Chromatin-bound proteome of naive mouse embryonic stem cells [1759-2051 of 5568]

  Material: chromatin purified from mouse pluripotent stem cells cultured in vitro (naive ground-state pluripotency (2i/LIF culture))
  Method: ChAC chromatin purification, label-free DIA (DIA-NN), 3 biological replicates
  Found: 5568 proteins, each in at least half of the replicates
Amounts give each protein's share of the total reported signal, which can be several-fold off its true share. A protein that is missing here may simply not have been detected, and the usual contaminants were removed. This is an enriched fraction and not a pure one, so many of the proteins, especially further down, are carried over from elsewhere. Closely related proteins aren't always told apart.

| gene | protein id | protein name | share (ppm) | usual location |
| --- | --- | --- | --- | --- |
| Cenpo | Q8K015 | Centromere protein O | 17 | nucleus and chromosome |
| Exoc4 | O35382 | Exocyst complex component 4 | 17 | midbody and midbody ring |
| Golga2 | Q921M4 | Golgin subfamily A member 2 | 17 | Golgi and endoplasmic reticulum |
| Vezf1 | Q5SXC4 | Vascular endothelial zinc finger 1 | 17 |  |
| Ccna2 | P51943 | Cyclin-A2 | 17 | nucleus and cytoplasm |
| Cenpn | Q9CZW2 | Centromere protein N | 17 | nucleus and chromosome |
| Pmel | Q60696 | Melanocyte protein PMEL | 17 | endoplasmic reticulum and Golgi |
| Gtf2e1 | Q9D0D5 | General transcription factor IIE subunit 1 | 17 | nucleus |
| Znf148 | Q61624 | Zinc finger protein 148 | 17 | nucleus |
| Impact | O55091 | Protein IMPACT | 17 | cytoplasm |
| Lmf1 | Q3U3R4 | Lipase maturation factor 1 | 17 | endoplasmic reticulum |
| Csnk2b | P67871 | Casein kinase II subunit beta | 17 | nucleus |
| Thyn1 | Q91YJ3 | Thymocyte nuclear protein 1 | 16 | nucleus |
| Ajuba | Q91XC0 | LIM domain-containing protein ajuba | 16 | cytoplasm and cytoskeleton |
| Dnajc11 | Q5U458 | DnaJ homolog subfamily C member 11 | 16 | mitochondrion |
| Fkbp1a | P26883 | Peptidyl-prolyl cis-trans isomerase FKBP1A | 16 | cytoplasm and cytosol |
| Med17 | Q8VCD5 | Mediator of RNA polymerase II transcription subunit 17 | 16 | nucleus |
| Lifr | P42703 | Leukemia inhibitory factor receptor | 16 | cell membrane and secreted |
| Zfc3h1 | B2RT41 | Zinc finger, C3H1-type-containing | 16 |  |
| Ryr3 | A2AGL3 | Ryanodine receptor 3 | 16 | sarcoplasmic reticulum membrane |
| Gart | Q64737 | Trifunctional purine biosynthetic protein adenosine-3 | 16 |  |
| Brms1l | Q3U1T3 | Breast cancer metastasis-suppressor 1-like protein | 16 | nucleus |
| Trim33 | Q99PP7 | E3 ubiquitin-protein ligase TRIM33 | 16 | nucleus |
| Prkar1a | Q9DBC7 | cAMP-dependent protein kinase type I-alpha regulatory subunit | 16 | cell membrane |
| Hadh | Q61425 | Hydroxyacyl-coenzyme A dehydrogenase, mitochondrial | 16 | mitochondrion and nucleus |
| Psmd12 | Q9D8W5 | 26S proteasome non-ATPase regulatory subunit 12 | 16 |  |
| Cdk5rap3 | Q99LM2 | CDK5 regulatory subunit-associated protein 3 | 16 | endoplasmic reticulum and cytoplasm |
| Cenpp | Q9CZ92 | Centromere protein P | 16 | nucleus and chromosome |
| Map1s | Q8C052 | Microtubule-associated protein 1S | 16 | nucleus and cytoplasm |
| Kdm6a | O70546 | Lysine-specific demethylase 6A | 16 | nucleus |
| Haus7 | Q8BKT8 | HAUS augmin-like complex subunit 7 | 16 | cytoplasm and cytoskeleton |
| Drg1 | P32233 | Developmentally-regulated GTP-binding protein 1 | 16 | nucleus and cytoplasm |
| Coro1c | Q9WUM4 | Coronin-1C | 16 | cell membrane and cell projection |
| Colgalt1 | Q8K297 | Procollagen galactosyltransferase 1 | 16 | endoplasmic reticulum |
| Bcl7c | O08664 | B-cell CLL/lymphoma 7 protein family member C | 16 |  |
| Tead1 | P30051 | Transcriptional enhancer factor TEF-1 | 16 | nucleus |
| Lamc1 | P02468 | Laminin subunit gamma-1 | 16 | secreted and extracellular space |
| Utp14b | Q6EJB6 | U3 small nucleolar RNA-associated protein 14 homolog B | 16 | nucleus and nucleolus |
| Znf740 | Q6NZQ6 | Zinc finger protein 740 | 16 | nucleus |
| Mafg | O54790 | Transcription factor MafG | 16 | nucleus |
| Mavs | Q8VCF0 | Mitochondrial antiviral-signaling protein | 16 | mitochondrion and peroxisome |
| Naa10 | Q9QY36 | N-alpha-acetyltransferase 10 | 16 | cytoplasm and nucleus |
| Lrch1 | P62046 | Leucine-rich repeat and calponin homology domain-containing protein 1 | 16 | cytoplasm |
| Psmd2 | Q8VDM4 | 26S proteasome non-ATPase regulatory subunit 2 | 16 |  |
| Nr5a2 | P45448 | Nuclear receptor subfamily 5 group A member 2 | 16 | nucleus and chromosome |
| Tpm1 | P58771 | Tropomyosin alpha-1 chain | 16 | cytoplasm and cytoskeleton |
| Cetn3 | O35648 | Centrin-3 | 16 | cytoplasm and cytoskeleton |
| Cdkal1 | Q91WE6 | Threonylcarbamoyladenosine tRNA methylthiotransferase | 16 | endoplasmic reticulum |
| Hip1 | Q8VD75 | Huntingtin-interacting protein 1 | 16 | cytoplasm and nucleus |
| Cul1 | Q9WTX6 | Cullin-1 | 16 |  |
| Spcs3 | Q6ZWQ7 | Signal peptidase complex subunit 3 | 16 | endoplasmic reticulum |
| Gtf2f2 | Q8R0A0 | General transcription factor IIF subunit 2 | 16 | nucleus |
| Wdr70 | Q3TWF6 | WD repeat-containing protein 70 | 16 |  |
| Sec62 | Q8BU14 | Translocation protein SEC62 | 16 | endoplasmic reticulum |
| Taf15 | Q8BQ46 | TAF15 RNA polymerase II, TATA box binding protein (TBP)-associated factor | 16 |  |
| Enox1 | Q8BHR2 | Ecto-NOX disulfide-thiol exchanger 1 | 16 | cell membrane and secreted |
| Suclg1 | Q9WUM5 | Succinate--CoA ligase [ADP/GDP-forming] subunit alpha, mitochondrial | 16 | mitochondrion |
| Sap30l | Q5SQF8 | Histone deacetylase complex subunit SAP30L | 16 | nucleus and nucleolus |
| St13 | Q99L47 | Hsc70-interacting protein | 16 | cytoplasm |
| Gpx1 | P11352 | Glutathione peroxidase 1 | 15 | cytoplasm and mitochondrion |
| Sec11a | Q9R0P6 | Signal peptidase complex catalytic subunit SEC11A | 15 | endoplasmic reticulum |
| Morc3 | F7BJB9 | MORC family CW-type zinc finger protein 3 | 15 | nucleus and nucleoplasm |
| Cdc42 | P60766 | Cell division control protein 42 homolog | 15 | cell membrane and midbody |
| Tars2 | Q3UQ84 | Threonine--tRNA ligase, mitochondrial | 15 | mitochondrion |
| Dhrs4 | Q99LB2 | Dehydrogenase/reductase SDR family member 4 | 15 | peroxisome |
| Cisd3 | B1AR13 | CDGSH iron-sulfur domain-containing protein 3, mitochondrial | 15 | mitochondrion |
| Rbm15b | Q6PHZ5 | Putative RNA-binding protein 15B | 15 | nucleus and nucleoplasm |
| Pnpt1 | Q8K1R3 | Polyribonucleotide nucleotidyltransferase 1, mitochondrial | 15 | cytoplasm and mitochondrion |
| Spin1 | Q61142 | Spindlin-1 | 15 | nucleus and cytoplasm |
| Fen1 | P39749 | Flap endonuclease 1 | 15 | nucleus and nucleolus |
| Zfp57 | Q8C6P8 | Zinc finger protein 57 | 15 | nucleus |
| Hint2 | Q9D0S9 | Adenosine 5'-monophosphoramidase HINT2 | 15 | mitochondrion |
| Ccdc88c | Q6VGS5 | Protein Daple | 15 | cytoplasm and cell junction |
| Prdx5 | P99029 | Peroxiredoxin-5, mitochondrial | 15 | mitochondrion and cytoplasm |
| Mlf2 | Q99KX1 | Myeloid leukemia factor 2 | 15 | cytoplasm and nucleus |
| Msantd3 | Q9CR78 | Myb/SANT-like DNA-binding domain-containing protein 3 | 15 |  |
| Wdr95 | D3Z7A8 | WD40 repeat domain 95 | 15 |  |
| Lsm3 | P62311 | U6 snRNA-associated Sm-like protein LSm3 | 15 | nucleus |
| Ints11 | Q9CWS4 | Integrator complex subunit 11 | 15 | nucleus and cytoplasm |
| Ppp1r8 | Q8R3G1 | Nuclear inhibitor of protein phosphatase 1 | 15 | nucleus |
| Exosc8 | Q9D753 | Exosome complex component RRP43 | 15 | cytoplasm and nucleus |
| Txnl1 | Q8CDN6 | Thioredoxin-like protein 1 | 15 | cytoplasm and nucleus |
| Ywhaq | P68254 | 14-3-3 protein theta | 15 | cytoplasm |
| Psmd7 | P26516 | 26S proteasome non-ATPase regulatory subunit 7 | 15 |  |
| Vps4b | P46467 | Vacuolar protein sorting-associated protein 4B | 15 | late endosome membrane |
| Atp11c | Q9QZW0 | Phospholipid-transporting ATPase 11C | 15 | cell membrane and endoplasmic reticulum |
| Tubgcp2 | Q921G8 | Gamma-tubulin complex component 2 | 15 | cytoplasm and cytoskeleton |
| Tmtc3 | Q8BRH0 | Protein O-mannosyl-transferase TMTC3 | 15 | membrane and endoplasmic reticulum |
| Ssr4 | Q62186 | Translocon-associated protein subunit delta | 15 | endoplasmic reticulum |
| Ppid | Q9CR16 | Peptidyl-prolyl cis-trans isomerase D | 15 | cytoplasm and nucleus |
| Clpx | Q9JHS4 | ATP-dependent clpX-like chaperone, mitochondrial | 15 | mitochondrion |
| Dnajc17 | Q91WT4 | DnaJ homolog subfamily C member 17 | 15 | cytoplasm and nucleus |
| Hltf | Q6PCN7 | Helicase-like transcription factor | 15 | cytoplasm and nucleus |
| Tns3 | Q5SSZ5 | Tensin-3 | 15 | cell junction and focal adhesion |
| Skic8 | Q9ERF3 | Superkiller complex protein 8 | 15 | nucleus and cytoplasm |
| Hsph1 | Q61699 | Heat shock protein 105 kDa | 15 | cytoplasm and nucleus |
| Taf4 | A0A2I3BPN6 | TATA-box-binding protein-associated factor 4 | 15 |  |
| Syne4 | Q8CII8 | Nesprin-4 | 15 | nucleus |
| Exoc7 | O35250 | Exocyst complex component 7 | 15 | cytoplasm and cytosol |
| Tbc1d2b | Q3U0J8 | TBC1 domain family member 2B | 15 | early endosome |
| Ncln | Q8VCM8 | BOS complex subunit NCLN | 15 | endoplasmic reticulum |
| Gm14419 | A2ARL5 | Predicted gene 14419 | 15 |  |
| Sdhb | Q9CQA3 | Succinate dehydrogenase [ubiquinone] iron-sulfur subunit, mitochondrial | 15 | mitochondrion |
| Bnc2 | Q8BMQ3 | Zinc finger protein basonuclin-2 | 15 | nucleus |
| Cnot10 | Q8BH15 | CCR4-NOT transcription complex subunit 10 | 15 | cytoplasm and nucleus |
| Oas1a | P11928 | 2'-5'-oligoadenylate synthase 1A | 15 | cytoplasm and mitochondrion |
| Myl12a | Q6ZWQ9 | Myosin, light chain 12A, regulatory, non-sarcomeric | 15 |  |
| Mrps15 | Q9DC71 | Small ribosomal subunit protein uS15m | 15 | mitochondrion |
| C2cd5 | Q7TPS5 | C2 domain-containing protein 5 | 15 | cytoplasmic vesicle membrane and cytoplasm |
| Aimp1 | P31230 | Aminoacyl tRNA synthase complex-interacting multifunctional protein 1 | 15 | nucleus and cytoplasm |
| Nars1 | Q8BP47 | Asparagine--tRNA ligase, cytoplasmic | 15 | cytoplasm |
| Patl1 | Q3TC46 | Protein PAT1 homolog 1 | 15 | cytoplasm and p-body |
| Septin1 | P42209 | Septin-1 | 15 | cytoplasm and cytoskeleton |
| Bub1b | Q9Z1S0 | Mitotic checkpoint serine/threonine-protein kinase BUB1 beta | 15 | cytoplasm and nucleus |
| Pafah1b1 | P63005 | Platelet-activating factor acetylhydrolase IB subunit beta | 15 | cytoplasm and cytoskeleton |
| Gtf2ird1 | Q9JI57 | General transcription factor II-I repeat domain-containing protein 1 | 15 | nucleus |
| Krt7 | Q9DCV7 | Keratin, type II cytoskeletal 7 | 15 |  |
| Ess2 | O70279 | Splicing factor ESS-2 homolog | 15 | nucleus |
| Sucla2 | Q9Z2I9 | Succinate--CoA ligase [ADP-forming] subunit beta, mitochondrial | 15 | mitochondrion |
| Yars2 | Q8BYL4 | Tyrosine--tRNA ligase, mitochondrial | 15 | mitochondrion |
| Slc39a7 | Q31125 | Zinc transporter SLC39A7 | 15 | endoplasmic reticulum and Golgi |
| Ints5 | Q8CHT3 | Integrator complex subunit 5 | 15 | nucleus and cytoplasm |
| Ube2n | P61089 | Ubiquitin-conjugating enzyme E2 N | 15 | nucleus and cytoplasm |
| Itpr1 | P11881 | Inositol 1,4,5-trisphosphate-gated calcium channel ITPR1 | 15 | endoplasmic reticulum and cytoplasmic vesicle |
| Pnkp | Q9JLV6 | Bifunctional polynucleotide phosphatase/kinase | 15 | nucleus |
| Tnrc6a | Q3UHK8 | Trinucleotide repeat-containing gene 6A protein | 15 | cytoplasm and p-body |
| Nsmce3 | Q9CPR8 | Non-structural maintenance of chromosomes element 3 homolog | 15 | cytoplasm and nucleus |
| Bri3bp | Q8BXV2 | BRI3-binding protein | 15 | mitochondrion |
| Epha2 | Q03145 | Ephrin type-A receptor 2 | 15 | cell membrane and cell projection |
| Fam204a | Q8C6C7 | Protein FAM204A | 15 |  |
| Slc7a3 | P70423 | Cationic amino acid transporter 3 | 15 | cell membrane |
| Ccnb1 | P24860 | G2/mitotic-specific cyclin-B1 | 15 | cytoplasm and nucleus |
| Cwf19l2 | Q8BG79 | CWF19-like protein 2 | 15 |  |
| Anln | Q8K298 | Anillin | 14 | nucleus and cytoplasm |
| Chmp2a | Q9DB34 | Charged multivesicular body protein 2a | 14 | late endosome membrane and cytoplasm |
| Phf20 | Q8BLG0 | PHD finger protein 20 | 14 | nucleus |
| Taf2 | Q8C176 | Transcription initiation factor TFIID subunit 2 | 14 | nucleus |
| Eif3m | Q99JX4 | Eukaryotic translation initiation factor 3 subunit M | 14 | cytoplasm |
| Nynrin | Q5DTZ0 | Protein NYNRIN | 14 | membrane |
| Shprh | Q7TPQ3 | E3 ubiquitin-protein ligase SHPRH | 14 |  |
| Ubl5 | Q9EPV8 | Ubiquitin-like protein 5 | 14 | cytoplasm and nucleus |
| Vac14 | Q80WQ2 | Protein VAC14 homolog | 14 | endosome membrane and microsome membrane |
| Gripap1 | Q8VD04 | GRIP1-associated protein 1 | 14 | early endosome membrane and recycling endosome membrane |
| Sgf29 | Q9DA08 | SAGA-associated factor 29 | 14 | nucleus |
| Cox5b | P19536 | Cytochrome c oxidase subunit 5B, mitochondrial | 14 | mitochondrion |
| Chd1l | Q9CXF7 | Chromodomain-helicase-DNA-binding protein 1-like | 14 | nucleus and chromosome |
| Smc1b | Q920F6 | Structural maintenance of chromosomes protein 1B | 14 | nucleus and chromosome |
| Taok2 | Q6ZQ29 | Serine/threonine-protein kinase TAO2 | 14 | cytoplasmic vesicle membrane and cytoplasm |
| Med24 | Q99K74 | Mediator of RNA polymerase II transcription subunit 24 | 14 | nucleus |
| Pold1 | P52431 | DNA polymerase delta catalytic subunit | 14 | nucleus |
| Ilk | O55222 | Scaffold protein ILK | 14 | cell junction and focal adhesion |
| Pibf1 | E9Q6K3 | Progesterone immunomodulatory-binding factor 1 | 14 |  |
| Zmynd11 | Q8R5C8 | Zinc finger MYND domain-containing protein 11 | 14 | nucleus and chromosome |
| Dlg1 | Q811D0 | Disks large homolog 1 | 14 | cell membrane and basolateral cell membrane |
| Dyrk1a | Q61214 | Dual specificity tyrosine-phosphorylation-regulated kinase 1A | 14 | nucleus |
| Chchd3 | Q9CRB9 | MICOS complex subunit Mic19 | 14 | mitochondrion and cytoplasm |
| Eif4b | Q8BGD9 | Eukaryotic translation initiation factor 4B | 14 |  |
| Nfxl1 | E9Q8I7 | Nuclear transcription factor, X-box-binding-like 1 | 14 |  |
| Fiz1 | Q9WTJ4 | Flt3-interacting zinc finger protein 1 | 14 | cytoplasm and nucleus |
| Cdkn2aip | Q8BI72 | CDKN2A-interacting protein | 14 | nucleus and nucleoplasm |
| Prmt1 | Q9JIF0 | Protein arginine N-methyltransferase 1 | 14 | nucleus and nucleoplasm |
| Polr1d | P97304 | DNA-directed RNA polymerases I and III subunit RPAC2 | 14 | nucleus and nucleolus |
| Add3 | Q9QYB5 | Gamma-adducin | 14 | cytoplasm and cytoskeleton |
| Fancd2 | Q80V62 | Fanconi anemia group D2 protein homolog | 14 | nucleus |
| Cdc27 | A2A6Q5 | Cell division cycle protein 27 homolog | 14 | nucleus and cytoplasm |
| Cxxc5 | Q91WA4 | CXXC-type zinc finger protein 5 | 14 | nucleus and cytoplasm |
| Lrch4 | Q921G6 | Leucine-rich repeat and calponin homology domain-containing protein 4 | 14 | cell membrane |
| Rbms2 | Q8VC70 | RNA-binding motif, single-stranded-interacting protein 2 | 14 | nucleus |
| Ttf2 | Q5NC05 | Transcription termination factor 2 | 14 | cytoplasm and nucleus |
| Zfpl1 | Q9DB43 | Zinc finger protein-like 1 | 14 | Golgi |
| Cenpi | Q8K1K4 | Centromere protein I | 14 | nucleus and chromosome |
| Zcchc9 | Q8R1J3 | Zinc finger CCHC domain-containing protein 9 | 14 | nucleus and nucleolus |
| Pcbp4 | P57724 | Poly(rC)-binding protein 4 | 14 | cytoplasm |
| Tfrc | Q62351 | Transferrin receptor protein 1 | 14 | cell membrane and melanosome |
| Rab35 | Q6PHN9 | Ras-related protein Rab-35 | 14 | cell membrane and membrane |
| Mark2 | Q05512 | Serine/threonine-protein kinase MARK2 | 14 | cell membrane and lateral cell membrane |
| Wapl | Q65Z40 | Wings apart-like protein homolog | 14 | nucleus and chromosome |
| Rab8a | P55258 | Ras-related protein Rab-8A | 14 | cell membrane and Golgi |
| Gpi | P06745 | Glucose-6-phosphate isomerase | 14 | cytoplasm and secreted |
| Atp5f1c | Q91VR2 | ATP synthase F(1) complex subunit gamma, mitochondrial | 14 | mitochondrion |
| Dus3l | Q91XI1 | tRNA-dihydrouridine(47) synthase [NAD(P)(+)]-like | 14 |  |
| Mtch2 | Q791V5 | Mitochondrial carrier homolog 2 | 14 | mitochondrion |
| Actr1b | Q8R5C5 | Beta-centractin | 14 | cytoplasm and cytoskeleton |
| Ldha | P06151 | L-lactate dehydrogenase A chain | 14 | cytoplasm |
| Slc27a1 | Q60714 | Long-chain fatty acid transport protein 1 | 14 | cell membrane and mitochondrion |
| Fkbp3 | Q62446 | Peptidyl-prolyl cis-trans isomerase FKBP3 | 14 | nucleus |
| Dpy19l1 | A6X919 | Protein C-mannosyl-transferase DPY19L1 | 14 | endoplasmic reticulum |
| Trp53 | A0A158SIS7 | Cellular tumor antigen p53 | 14 |  |
| Cdca7 | Q9D0M2 | Cell division cycle-associated protein 7 | 14 | nucleus and cytoplasm |
| Gnpat | P98192 | Dihydroxyacetone phosphate acyltransferase | 14 | peroxisome |
| Fam98b | Q80VD1 | Protein FAM98B | 14 | nucleus and cytoplasm |
| Epc1 | Q8C9X6 | Enhancer of polycomb homolog 1 | 14 | nucleus and cytoplasm |
| Cul2 | Q9D4H8 | Cullin-2 | 14 | nucleus |
| Actr6 | Q9D864 | Actin-related protein 6 | 14 | cytoplasm and cytoskeleton |
| Ss18 | Q62280 | Protein SSXT | 14 | nucleus |
| 3110001I22Rik | Q9CZ70 | RIKEN cDNA 3110001I22 gene | 14 |  |
| Leng8 | Q8CBY3 | Leukocyte receptor cluster member 8 homolog | 14 |  |
| Krt19 | P19001 | Keratin, type I cytoskeletal 19 | 14 |  |
| Sp3 | O70494 | Transcription factor Sp3 | 14 | nucleus and pml body |
| Fam50a | Q9WV03 | Protein FAM50A | 14 | nucleus |
| Eri1 | Q7TMF2 | 3'-5' exoribonuclease 1 | 14 | cytoplasm and nucleus |
| Sipa1l1 | Q8C0T5 | Signal-induced proliferation-associated 1-like protein 1 | 14 | cytoplasm and cytoskeleton |
| Ermp1 | Q3UVK0 | Endoplasmic reticulum metallopeptidase 1 | 14 | endoplasmic reticulum |
| Eif1ax | Q8BMJ3 | Eukaryotic translation initiation factor 1A, X-chromosomal | 14 | cytoplasm |
| Bdh1 | Q80XN0 | D-beta-hydroxybutyrate dehydrogenase, mitochondrial | 14 | mitochondrion |
| Zmym3 | Q9JLM4 | Zinc finger MYM-type protein 3 | 14 | nucleus |
| Sap30bp | Q02614 | SAP30-binding protein | 14 | nucleus |
| Slc27a2 | O35488 | Long-chain fatty acid transport protein 2 | 14 | endoplasmic reticulum and peroxisome |
| Mnat1 | P51949 | CDK-activating kinase assembly factor MAT1 | 14 | nucleus |
| Fignl1 | Q8BPY9 | Fidgetin-like protein 1 | 14 | nucleus and cytoplasm |
| Tagln2 | Q9WVA4 | Transgelin-2 | 14 |  |
| Ankrd17 | Q99NH0 | Ankyrin repeat domain-containing protein 17 | 14 | cytoplasm and nucleus |
| Dnajb1 | Q9QYJ3 | DnaJ homolog subfamily B member 1 | 13 | cytoplasm and nucleus |
| Xpo5 | Q924C1 | Exportin-5 | 13 | nucleus and cytoplasm |
| Ogdh | Q60597 | 2-oxoglutarate dehydrogenase complex component E1 | 13 | mitochondrion and nucleus |
| Nelfb | Q8C4Y3 | Negative elongation factor B | 13 | nucleus |
| Spire1 | Q52KF3 | Protein spire homolog 1 | 13 | cytoplasm and cytoskeleton |
| Sinhcaf | Q8C8M1 | SIN3-HDAC complex-associated factor | 13 | nucleus |
| Rer1 | Q9CQU3 | Protein RER1 | 13 | Golgi |
| Rad51 | Q08297 | DNA repair protein RAD51 homolog 1 | 13 | nucleus and cytoplasm |
| Hpf1 | Q8CFE2 | Histone PARylation factor 1 | 13 | chromosome and nucleus |
| Cdca7l | Q922M5 | Cell division cycle-associated 7-like protein | 13 | cytoplasm and nucleus |
| Hk1 | P17710 | Hexokinase-1 | 13 | mitochondrion and cytoplasm |
| Ccdc160 | Q3UYG1 | Coiled-coil domain-containing protein 160 | 13 |  |
| Hmgxb4 | Q80Y32 | HMG box domain-containing 4 | 13 |  |
| Topbp1 | Q6ZQF0 | DNA topoisomerase 2-binding protein 1 | 13 | nucleus and chromosome |
| Dhfr | P00375 | Dihydrofolate reductase | 13 | mitochondrion and cytoplasm |
| Gga2 | Q6P5E6 | ADP-ribosylation factor-binding protein GGA2 | 13 | Golgi and endosome membrane |
| Atp1b1 | P14094 | Sodium/potassium-transporting ATPase subunit beta-1 | 13 | cell membrane and apical cell membrane |
| Prph | P15331 | Peripherin | 13 | cytoplasm and cytoskeleton |
| Rbm12b2 | Q66JV4 | RNA-binding protein 12B-B | 13 |  |
| Adgb | G3UZ78 | Androglobin | 13 | cell projection and cilium |
| rp9 | P97762 | Retinitis pigmentosa 9 protein homolog | 13 | nucleus |
| Ythdf2 | Q91YT7 | YTH domain-containing family protein 2 | 13 | cytoplasm and cytosol |
| Lsm14b | Q8CGC4 | Protein LSM14 homolog B | 13 | cytoplasm and cytoplasmic ribonucleoprotein granule |
| Ndc80 | Q9D0F1 | Kinetochore protein NDC80 homolog | 13 | nucleus and chromosome |
| Aacs | Q9D2R0 | Acetoacetyl-CoA synthetase | 13 | cytoplasm and cytosol |
| Reep3 | Q99KK1 | Receptor expression-enhancing protein 3 | 13 | endoplasmic reticulum |
| Polr2i | P60898 | DNA-directed RNA polymerase II subunit RPB9 | 13 | nucleus and nucleolus |
| Pin1 | Q9QUR7 | Peptidyl-prolyl cis-trans isomerase NIMA-interacting 1 | 13 | nucleus and cytoplasm |
| Umps | P13439 | Uridine 5'-monophosphate synthase | 13 |  |
| Sin3b | Q62141 | Paired amphipathic helix protein Sin3b | 13 | nucleus |
| Derpc | P0CG14 | Decreased expression in renal and prostate cancer protein | 13 | nucleus |
| Tefm | Q5SSK3 | Transcription elongation factor, mitochondrial | 13 | mitochondrion |
| Grtp1 | Q9D3N8 | Growth hormone-regulated TBC protein 1 | 13 |  |
| Exoc8 | Q6PGF7 | Exocyst complex component 8 | 13 | cytoplasm and perinuclear region |
| Brwd1 | Q921C3 | Bromodomain and WD repeat-containing protein 1 | 13 | cytoplasm and nucleus |
| Fam133b | Q9CVI2 | Protein FAM133B | 13 |  |
| Dhx38 | Q80X98 | RNA helicase | 13 |  |
| Fam120c | Q8C3F2 | Constitutive coactivator of PPAR-gamma-like protein 2 | 13 |  |
| Ehd1 | Q9WVK4 | EH domain-containing protein 1 | 13 | recycling endosome membrane and early endosome membrane |
| Sae1 | Q9R1T2 | SUMO-activating enzyme subunit 1 | 13 | nucleus |
| Cenps | Q9D084 | Centromere protein S | 13 | nucleus and chromosome |
| Mdm1 | Q9D067 | Nuclear protein MDM1 | 13 | nucleus and cytoplasm |
| Poglut1 | Q8BYB9 | Protein O-glucosyltransferase 1 | 13 | endoplasmic reticulum |
| Ttc13 | A0A1L1SSC7 | Tetratricopeptide repeat domain 13 | 13 |  |
| Anp32e | P97822 | Acidic leucine-rich nuclear phosphoprotein 32 family member E | 13 | cytoplasm and nucleus |
| Zfp990 | B1AVN5 | Zinc finger protein 990 | 13 |  |
| Paxip1 | Q6NZQ4 | PAX-interacting protein 1 | 13 | nucleus and chromosome |
| Slc25a20 | Q9Z2Z6 | Mitochondrial carnitine/acylcarnitine carrier protein | 13 | mitochondrion |
| Got2 | P05202 | Aspartate aminotransferase, mitochondrial | 13 | mitochondrion and cell membrane |
| Degs1 | O09005 | Sphingolipid delta(4)-desaturase DES1 | 13 | mitochondrion and endoplasmic reticulum |
| Psmd3 | P14685 | 26S proteasome non-ATPase regulatory subunit 3 | 13 |  |
| Eif3k | Q9DBZ5 | Eukaryotic translation initiation factor 3 subunit K | 13 | nucleus and cytoplasm |
| Pigs | Q6PD26 | GPI-anchor transamidase component PIGS | 13 | endoplasmic reticulum |
| Fh | P97807 | Fumarate hydratase, mitochondrial | 13 | mitochondrion and cytoplasm |
| Jak3 | Q62137 | Tyrosine-protein kinase JAK3 | 13 | endomembrane system and cytoplasm |
| Hspa14 | Q99M31 | Heat shock 70 kDa protein 14 | 13 | cytoplasm and cytosol |
| Ezh1 | P70351 | Histone-lysine N-methyltransferase EZH1 | 13 | nucleus |
| Mastl | Q8C0P0 | Serine/threonine-protein kinase greatwall | 13 | cytoplasm and cytoskeleton |
| Aff1 | O88573 | AF4/FMR2 family member 1 | 13 | nucleus |
| Pin4 | Q9CWW6 | Peptidyl-prolyl cis-trans isomerase NIMA-interacting 4 | 13 | nucleus and nucleolus |
| Wdr55 | Q9CX97 | WD repeat-containing protein 55 | 13 | nucleus and nucleolus |
| Pole | Q9WVF7 | DNA polymerase epsilon catalytic subunit A | 13 | nucleus |
| Epn2 | Q8CHU3 | Epsin-2 | 13 | cytoplasm |
| Fkbp9 | Q9Z247 | Peptidyl-prolyl cis-trans isomerase FKBP9 | 13 | endoplasmic reticulum |
| Eps8l2 | Q99K30 | Epidermal growth factor receptor kinase substrate 8-like protein 2 | 13 | cytoplasm and cell projection |
| Ppil3 | Q9D6L8 | Peptidyl-prolyl cis-trans isomerase-like 3 | 13 |  |
| Taf3 | Q5HZG4 | Transcription initiation factor TFIID subunit 3 | 13 | nucleus |
| Nsmce4a | G3XA30 | Non-structural maintenance of chromosomes element 4 | 13 |  |
| Pced1b | Q8BGX1 | PC-esterase domain-containing protein 1B | 13 |  |
| Sipa1l2 | Q80TE4 | Signal-induced proliferation-associated 1-like protein 2 | 13 |  |
| Ywhab | Q9CQV8 | 14-3-3 protein beta/alpha | 13 | cytoplasm and melanosome |
| Timm50 | Q9D880 | Mitochondrial import inner membrane translocase subunit TIM50 | 13 | mitochondrion |
| Fam169a | Q5XG69 | Soluble lamin-associated protein of 75 kDa | 13 | nucleus |
| Setdb1 | O88974 | Histone-lysine N-methyltransferase SETDB1 | 13 | nucleus and chromosome |
| Ttk | P35761 | Dual specificity protein kinase TTK | 13 |  |
| Csrp2 | P97314 | Cysteine and glycine-rich protein 2 | 13 | nucleus |
| Mia3 | Q8BI84 | Transport and Golgi organization protein 1 homolog | 13 | endoplasmic reticulum |
| Ei24 | Q61070 | Etoposide-induced protein 2.4 | 13 | nucleus and cytoplasm |
| RtcA | Q9D7H3 | RNA 3'-terminal phosphate cyclase | 13 | nucleus and nucleoplasm |
| Exosc3 | Q7TQK4 | Exosome complex component RRP40 | 13 | cytoplasm and nucleus |
| Pdia6 | Q922R8 | Protein disulfide-isomerase A6 | 13 | endoplasmic reticulum and cell membrane |